# PA3672, Probable ATP-binding component of ABC transporter, Pseudomonas aeruginosa [Q9HXW8]

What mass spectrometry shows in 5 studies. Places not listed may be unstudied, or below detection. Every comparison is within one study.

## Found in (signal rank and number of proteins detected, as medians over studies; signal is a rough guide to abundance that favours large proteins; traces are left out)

  cultured cells [rank 2000 of 3800 (4 studies, 950 to 2300)]
  cultured cells (Pseudomonas aeruginosa with Pseudomonas phage WCHPA-P1) [rank 2300 of 3400 (1 study)]

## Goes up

  carbenicillin (4 h) vs untreated 4 h control [Pseudomonas aeruginosa clinical isolate LESB58 grown in cation-adjusted Mueller-Hinton broth]: 1.6-fold (n=4)